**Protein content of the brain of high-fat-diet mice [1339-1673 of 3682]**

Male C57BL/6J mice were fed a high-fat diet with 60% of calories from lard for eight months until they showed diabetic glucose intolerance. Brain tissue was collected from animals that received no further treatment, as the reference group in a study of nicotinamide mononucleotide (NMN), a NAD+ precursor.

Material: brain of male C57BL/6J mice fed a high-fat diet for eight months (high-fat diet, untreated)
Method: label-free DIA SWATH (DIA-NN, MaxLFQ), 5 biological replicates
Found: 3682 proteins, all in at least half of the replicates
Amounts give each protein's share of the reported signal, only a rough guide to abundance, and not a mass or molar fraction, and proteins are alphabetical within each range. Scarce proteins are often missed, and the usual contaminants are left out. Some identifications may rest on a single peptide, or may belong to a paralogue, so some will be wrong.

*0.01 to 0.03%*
Gene name	Protein name
Abhd16a	Phosphatidylserine lipase ABHD16A
Ablim2	Actin-binding LIM protein 2
Abr	Active breakpoint cluster region-related protein
Acadsb	Short/branched chain specific acyl-CoA dehydrogenase, mitochondrial
Acss2	Acetyl-coenzyme A synthetase, cytoplasmic
Adss2	Adenylosuccinate synthetase isozyme 2
Afg3l2	Mitochondrial inner membrane m-AAA protease component AFG3L2
Akr1e2	1,5-anhydro-D-fructose reductase
Aldh1b1	Aldehyde dehydrogenase X, mitochondrial
Aldh4a1	Delta-1-pyrroline-5-carboxylate dehydrogenase, mitochondrial
Anp32e	Acidic leucine-rich nuclear phosphoprotein 32 family member E
Anxa3	Annexin A3
Ap3s2	AP-3 complex subunit sigma-2
Arhgef2	Rho guanine nucleotide exchange factor 2
Armc10	Armadillo repeat-containing protein 10
Arpp19	cAMP-regulated phosphoprotein 19
Arrb1	Beta-arrestin-1
Aspa	Aspartoacylase
Atad1	Outer mitochondrial transmembrane helix translocase
Atad3	
Bcr	Breakpoint cluster region protein
Bhmt	Betaine--homocysteine S-methyltransferase 1
Blvrb	Flavin reductase (NADPH)
Bnip3	BCL2/adenovirus E1B 19 kDa protein-interacting protein 3
Brk1	Protein BRICK1
Btf3l4	Transcription factor BTF3 homolog 4
C1qa	Complement C1q subcomponent subunit A
C1qbp	Complement component 1 Q subcomponent-binding protein, mitochondrial
C2cd2l	Phospholipid transfer protein C2CD2L
Cadm1	Cell adhesion molecule 1
Celf4	CUGBP Elav-like family member 4
Chmp4b	Charged multivesicular body protein 4b
Ckap5	Cytoskeleton-associated protein 5
Clic4	Chloride intracellular channel protein 4
Cmbl	Carboxymethylenebutenolidase homolog
Cmpk2	UMP-CMP kinase 2, mitochondrial
Cntnap2	Contactin-associated protein-like 2
Cops2	COP9 signalosome complex subunit 2
Cops7a	COP9 signalosome complex subunit 7a
Crkl	Crk-like protein
Cryab	Alpha-crystallin B chain
Cryz	Quinone oxidoreductase
Csnk2a2	Casein kinase II subunit alpha'
Ctnnd2	Catenin delta-2
Cyb5a	Cytochrome b5
Dbnl	Drebrin-like protein
Dclk2	Serine/threonine-protein kinase DCLK2
Dctn4	Dynactin subunit 4
Ddost	Dolichyl-diphosphooligosaccharide--protein glycosyltransferase 48 kDa subunit
Ddx17	Probable ATP-dependent RNA helicase DDX17
Denr	Density-regulated protein
Dgkb	Diacylglycerol kinase beta
Diras1	GTP-binding protein Di-Ras1
Dlgap1	Disks large-associated protein 1
Dnaja1	DnaJ homolog subfamily A member 1
Dnajc5	DnaJ homolog subfamily C member 5
Dock4	Dedicator of cytokinesis protein 4
Eci1	Enoyl-CoA delta isomerase 1, mitochondrial
Eif3a	Eukaryotic translation initiation factor 3 subunit A
Eif3c	Eukaryotic translation initiation factor 3 subunit C
Eif5a	Eukaryotic translation initiation factor 5A-1
Eipr1	EARP and GARP complex-interacting protein 1
Eloc	Elongin-C
Enpp6	Glycerophosphocholine cholinephosphodiesterase ENPP6
Epm2aip1	EPM2A-interacting protein 1
Erlin2	Erlin-2
Ermn	Ermin
Etfdh	Electron transfer flavoprotein-ubiquinone oxidoreductase, mitochondrial
Ezr	Ezrin
Fah	Fumarylacetoacetase
Fbxl16	F-box/LRR-repeat protein 16
Fbxo41	F-box only protein 41
Fkbp4	Peptidyl-prolyl cis-trans isomerase FKBP4
Gabra1	Gamma-aminobutyric acid receptor subunit alpha-1
Gabrg2	Gamma-aminobutyric acid receptor subunit gamma-2
Galk1	Galactokinase
Gapvd1	GTPase-activating protein and VPS9 domain-containing protein 1
Gk	Glycerol kinase
Gnal	Guanine nucleotide-binding protein G(olf) subunit alpha
Gpr158	Metabotropic glycine receptor
Gria1	Glutamate receptor 1
Gsn	Gelsolin
Gstp1	Glutathione S-transferase P 1
Hars1	Histidine--tRNA ligase, cytoplasmic
Hck	Tyrosine-protein kinase HCK
Hibch	3-hydroxyisobutyryl-CoA hydrolase, mitochondrial
Hint2	Adenosine 5'-monophosphoramidase HINT2
Hnrnph1	Heterogeneous nuclear ribonucleoprotein H
Hnrnpll	Heterogeneous nuclear ribonucleoprotein L-like
Hyou1	Hypoxia up-regulated protein 1
Ipo7	Importin-7
Iqsec2	IQ motif and SEC7 domain-containing protein 2
Itm2b	Integral membrane protein 2B
Kcna2	Potassium voltage-gated channel subfamily A member 2
Kif21a	Kinesin-like protein KIF21A
Ksr1	Kinase suppressor of Ras 1
Lgi3	Leucine-rich repeat LGI family member 3
Lrpprc	Leucine-rich PPR motif-containing protein, mitochondrial
Lrrc47	Leucine-rich repeat-containing protein 47
Lrrc7	Leucine-rich repeat-containing protein 7
Lypla2	Acyl-protein thioesterase 2
Lyrm4	LYR motif-containing protein 4
Madd	MAP kinase-activating death domain protein
Mark2	Serine/threonine-protein kinase MARK2
Mat2a	S-adenosylmethionine synthase isoform type-2
Mcts1	Malignant T-cell-amplified sequence 1
Mfn2	Mitofusin-2
Mlf2	Myeloid leukemia factor 2
Mpc1	Mitochondrial pyruvate carrier 1
Mpst	3-mercaptopyruvate sulfurtransferase
Mrpl12	Large ribosomal subunit protein bL12m
Mtfr1l	Mitochondrial fission regulator 1-like
Myo18a	Unconventional myosin-XVIIIa
Nampt	Nicotinamide phosphoribosyltransferase
Ndufa3	NADH dehydrogenase [ubiquinone] 1 alpha subcomplex subunit 3
Nmral1	NmrA-like family domain-containing protein 1
Nptxr	Neuronal pentraxin receptor
Nrn1	Neuritin
Nrxn3	
Ntrk2	BDNF/NT-3 growth factors receptor
Oga	Protein O-GlcNAcase
Pak2	Serine/threonine-protein kinase PAK 2
Pclo	Protein piccolo
Pdcd5	Programmed cell death protein 5
Pdk2	[Pyruvate dehydrogenase (acetyl-transferring)] kinase isozyme 2, mitochondrial
Pef1	Peflin
Pfdn2	Prefoldin subunit 2
Phyhipl	Phytanoyl-CoA hydroxylase-interacting protein-like
Pitpnm1	Membrane-associated phosphatidylinositol transfer protein 1
Pnp	Purine nucleoside phosphorylase
Ppa2	Inorganic pyrophosphatase 2, mitochondrial
Ppfia3	Liprin-alpha-3
Ppp1r9b	Neurabin-2
Ppp2r5a	Serine/threonine-protein phosphatase 2A 56 kDa regulatory subunit alpha isoform
Ppp2r5c	Serine/threonine-protein phosphatase 2A 56 kDa regulatory subunit gamma isoform
Prkca	Protein kinase C alpha type
Prpf19	Pre-mRNA-processing factor 19
Psmc5	26S proteasome regulatory subunit 8
Psmc6	26S proteasome regulatory subunit 10B
Psmd3	26S proteasome non-ATPase regulatory subunit 3
Psph	Phosphoserine phosphatase
Ptk2	Focal adhesion kinase 1
Ptpra	Receptor-type tyrosine-protein phosphatase alpha
Purg	Purine-rich element-binding protein gamma
Rab3gap2	Rab3 GTPase-activating protein non-catalytic subunit
Rab5c	Ras-related protein Rab-5C
Rap1gap	Rap1 GTPase-activating protein 1
Rap2a	Ras-related protein Rap-2a
Rars1	Arginine--tRNA ligase, cytoplasmic
Rgs6	Regulator of G-protein signaling 6
Rnh1	Ribonuclease inhibitor
Rnmt	mRNA cap guanine-N(7) methyltransferase
Rnpep	Aminopeptidase B
Rpl4	Large ribosomal subunit protein uL4
Rps14	Small ribosomal subunit protein uS11
Rps19	Small ribosomal subunit protein eS19
Rps24	Small ribosomal subunit protein eS24
Rps8	Small ribosomal subunit protein eS8
Rps9	Small ribosomal subunit protein uS4
Rtcb	RNA-splicing ligase RtcB homolog
Ruvbl1	RuvB-like 1
Sec14l2	SEC14-like protein 2
Sh3bgrl	Adapter Sh3bgrl
Sh3gl1	Endophilin-A2
Shank1	SH3 and multiple ankyrin repeat domains protein 1
Shank2	SH3 and multiple ankyrin repeat domains protein 2
Slc25a1	Tricarboxylate transport protein, mitochondrial
Slc25a42	Mitochondrial coenzyme A transporter SLC25A42
Slc44a1	Choline transporter-like protein 1
Snrnp70	U1 small nuclear ribonucleoprotein 70 kDa
Snx27	Sorting nexin-27
Snx4	Sorting nexin-4
Soga3	
Sorbs2	Sorbin and SH3 domain-containing protein 2
Sord	Sorbitol dehydrogenase
Stam	Signal transducing adapter molecule 1
Stoml2	Stomatin-like protein 2, mitochondrial
Strn	Striatin
Stxbp5	Syntaxin-binding protein 5
Stxbp6	Syntaxin-binding protein 6
Surf4	Surfeit locus protein 4
Tanc2	Protein TANC2
Tars1	Threonine--tRNA ligase 1, cytoplasmic
Tpd52	Tumor protein D52
Tpp2	Tripeptidyl-peptidase 2
Trim3	Tripartite motif-containing protein 3
Ttn	Titin
Ubqln2	Ubiquilin-2
Uso1	General vesicular transport factor p115
Wasf3	Actin-binding protein WASF3
Wasl	Actin nucleation-promoting factor WASL
Wipf2	WAS/WASL-interacting protein family member 2
Xpnpep1	Xaa-Pro aminopeptidase 1

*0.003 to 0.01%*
Symbol	Name
Abcd3	ATP-binding cassette sub-family D member 3
Abhd12	Lysophosphatidylserine lipase ABHD12
Abracl	Costars family protein ABRACL
Acadm	Medium-chain specific acyl-CoA dehydrogenase, mitochondrial
Acsl1	Long-chain-fatty-acid--CoA ligase 1
Acta1	Actin, alpha skeletal muscle
Adss1	Adenylosuccinate synthetase isozyme 1
Agfg1	Arf-GAP domain and FG repeat-containing protein 1
Aifm1	Apoptosis-inducing factor 1, mitochondrial
Aip	AH receptor-interacting protein
Akr1c6	Estradiol 17 beta-dehydrogenase 5
App	Amyloid-beta precursor protein
Arl1	ADP-ribosylation factor-like protein 1
Arsb	Arylsulfatase B
Asap1	Arf-GAP with SH3 domain, ANK repeat and PH domain-containing protein 1
Bles03	UPF0696 protein C11orf68 homolog
Blvra	Biliverdin reductase A
Brsk2	Serine/threonine-protein kinase BRSK2
Camk1d	Calcium/calmodulin-dependent protein kinase type 1D
Camkk2	Calcium/calmodulin-dependent protein kinase kinase 2
Cdh13	Cadherin-13
Cdv3	Protein CDV3
Chchd6	MICOS complex subunit Mic25
Chmp3	Charged multivesicular body protein 3
Chordc1	Cysteine and histidine-rich domain-containing protein 1
Clip2	CAP-Gly domain-containing linker protein 2
Cpne5	Copine-5
Crtac1	Cartilage acidic protein 1
Cttnbp2	Cortactin-binding protein 2
Cyfip1	Cytoplasmic FMR1-interacting protein 1
Dazap1	DAZ-associated protein 1
Dlgap3	Disks large-associated protein 3
Dmac2l	ATP synthase subunit s, mitochondrial
Dpp3	Dipeptidyl peptidase 3
Drg2	Developmentally-regulated GTP-binding protein 2
Dynll1	Dynein light chain 1, cytoplasmic
Echdc1	Ethylmalonyl-CoA decarboxylase
Eef1akmt2	EEF1A lysine methyltransferase 2
Elavl4	ELAV-like protein 4
Erc2	ERC protein 2
Eri3	ERI1 exoribonuclease 3
Etf1	Eukaryotic peptide chain release factor subunit 1
Exoc3	Exocyst complex component 3
Fam120b	Constitutive coactivator of peroxisome proliferator-activated receptor gamma
Fech	Ferrochelatase, mitochondrial
Fsd1	Fibronectin type III and SPRY domain-containing protein 1
Gcsh	Glycine cleavage system H protein, mitochondrial
Glrx5	Glutaredoxin-related protein 5, mitochondrial
Gmpr	GMP reductase 1
Gnpda1	Glucosamine-6-phosphate deaminase 1
Grpel1	GrpE protein homolog 1, mitochondrial
Gsr	Glutathione reductase, mitochondrial
Gstz1	Maleylacetoacetate isomerase
Hpd	4-hydroxyphenylpyruvate dioxygenase
Iars1	Isoleucine--tRNA ligase, cytoplasmic
Idi1	Isopentenyl-diphosphate Delta-isomerase 1
Ipo5	Importin-5
Irgq	Immunity-related GTPase family Q protein
Isca1	Iron-sulfur cluster assembly 1 homolog, mitochondrial
Kcna1	Potassium voltage-gated channel subfamily A member 1
Kcnb1	Potassium voltage-gated channel subfamily B member 1
Klc1	Kinesin light chain 1
Lactb	Serine beta-lactamase-like protein LACTB, mitochondrial
Lmnb1	Lamin-B1
Lmnb2	Lamin-B2
Macroh2a2	Core histone macro-H2A.2
Mecp2	Methyl-CpG-binding protein 2
Med14	Mediator of RNA polymerase II transcription subunit 14
Mink1	Misshapen-like kinase 1
Mras	Ras-related protein M-Ras
Mrps21	Small ribosomal subunit protein bS21m
Mt3	Metallothionein-3
Mtnd5	NADH-ubiquinone oxidoreductase chain 5
Nap1l4	Nucleosome assembly protein 1-like 4
Nbea	Neurobeachin
Nif3l1	NIF3-like protein 1
Nt5c	5'(3')-deoxyribonucleotidase, cytosolic type
Nudt2	Bis(5'-nucleosyl)-tetraphosphatase [asymmetrical]
Nudt21	Cleavage and polyadenylation specificity factor subunit 5
Nudt9	ADP-ribose pyrophosphatase, mitochondrial
Pacsin2	Protein kinase C and casein kinase substrate in neurons protein 2
Pdcd10	Programmed cell death protein 10
Pdk3	[Pyruvate dehydrogenase (acetyl-transferring)] kinase isozyme 3, mitochondrial
Pfdn1	Prefoldin subunit 1
Pgrmc2	Membrane-associated progesterone receptor component 2
Phpt1	14 kDa phosphohistidine phosphatase
Pitpnb	Phosphatidylinositol transfer protein beta isoform
Pitpnm2	Membrane-associated phosphatidylinositol transfer protein 2
Ppp1cc	Serine/threonine-protein phosphatase PP1-gamma catalytic subunit
Ppt1	Palmitoyl-protein thioesterase 1
Prkar1a	cAMP-dependent protein kinase type I-alpha regulatory subunit
Prkar1b	cAMP-dependent protein kinase type I-beta regulatory subunit
Prkcsh	Glucosidase 2 subunit beta
Prpsap2	Phosphoribosyl pyrophosphate synthase-associated protein 2
Psmd12	26S proteasome non-ATPase regulatory subunit 12
Psmd5	26S proteasome non-ATPase regulatory subunit 5
Psmd7	26S proteasome non-ATPase regulatory subunit 7
Pspc1	Paraspeckle component 1
Pygl	Glycogen phosphorylase, liver form
Rab8b	Ras-related protein Rab-8B
Rabif	Guanine nucleotide exchange factor MSS4
Rap1b	Ras-related protein Rap-1b
Rbbp9	Serine hydrolase RBBP9
Rbm39	RNA-binding protein 39
Rbmx	RNA-binding motif protein, X chromosome
Rcan1	Calcipressin-1
Rpl18	Large ribosomal subunit protein eL18
Rpl3	Large ribosomal subunit protein uL3
Rpl7	Large ribosomal subunit protein uL30
Rps5	Small ribosomal subunit protein uS7
S100a1	Protein S100-A1
Sec22b	Vesicle-trafficking protein SEC22b
Sec31a	Protein transport protein Sec31A
Sema7a	Semaphorin-7A
Setd7	Histone-lysine N-methyltransferase SETD7
Sez6l	Seizure 6-like protein
Sh3bgrl2	SH3 domain-binding glutamic acid-rich-like protein 2
Shank3	SH3 and multiple ankyrin repeat domains protein 3
Slc24a4	Sodium/potassium/calcium exchanger 4
Slc25a23	Mitochondrial adenyl nucleotide antiporter SLC25A23
Snrpg	Small nuclear ribonucleoprotein G
Snx6	Sorting nexin-6
Sort1	Sortilin
Sparcl1	SPARC-like protein 1
Srgap2	SLIT-ROBO Rho GTPase-activating protein 2
Stx7	Syntaxin-7
Syt7	Synaptotagmin-7
Thnsl1	Threonine synthase-like 1
Tktl1	Transketolase-like protein 1
Tppp3	Tubulin polymerization-promoting protein family member 3
Trappc4	Trafficking protein particle complex subunit 4
Trappc5	Trafficking protein particle complex subunit 5
Uba3	NEDD8-activating enzyme E1 catalytic subunit
Uba5	Ubiquitin-like modifier-activating enzyme 5
Ube2d3	Ubiquitin-conjugating enzyme E2 D3
Ubqln1	Ubiquilin-1
Upf1	Regulator of nonsense transcripts 1
Vars1	Valine--tRNA ligase
Vbp1	Prefoldin subunit 3
Vps11	Vacuolar protein sorting-associated protein 11 homolog
Wfs1	Wolframin
Zc2hc1a	Zinc finger C2HC domain-containing protein 1A